# BT_3977, TonB-dependent receptor domain protein, Bacteroides thetaiotaomicron

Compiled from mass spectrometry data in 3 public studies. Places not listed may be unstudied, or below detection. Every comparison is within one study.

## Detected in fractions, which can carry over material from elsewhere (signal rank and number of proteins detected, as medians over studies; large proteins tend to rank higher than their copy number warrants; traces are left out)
* cultured cells, membranes	no. 470 of 3200 (1 study)

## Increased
* glucose-6-phosphate dehydrogenase (BT1221) deletion vs wild type — outer membrane vesicles from cultures of Bacteroides thetaiotaomicron VPI-5482 — quantified only in G6PDH deletion (n=5)

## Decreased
* ppGpp0 in rokA deletion vs rokA deletion alone — whole cells of Bacteroides thetaiotaomicron VPI-5482 — 2.1x (n=5)